## RNA helicase (5570686), Aedes aegypti [Q16YL3]

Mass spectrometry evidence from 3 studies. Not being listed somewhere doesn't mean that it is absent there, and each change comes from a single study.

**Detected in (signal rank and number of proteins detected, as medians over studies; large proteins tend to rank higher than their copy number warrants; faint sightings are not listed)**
• embryo (Aedes aegypti with Wolbachia pipientis)	rank 47 of 1000 (1 study)
• testis (Aedes aegypti with Wolbachia pipientis)	rank 430 of 2400 (1 study)
• midgut	rank 990 of 2900 (1 study)
• Aag-2 cells	rank 750 of 1400 (1 study)
• Aag-2 cells (Aedes aegypti with Chikungunya virus)	rank 720 of 1300 (1 study)

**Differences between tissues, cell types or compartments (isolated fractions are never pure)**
• early embryo vs testis, in Aedes aegypti: 3.9-fold higher (n=3)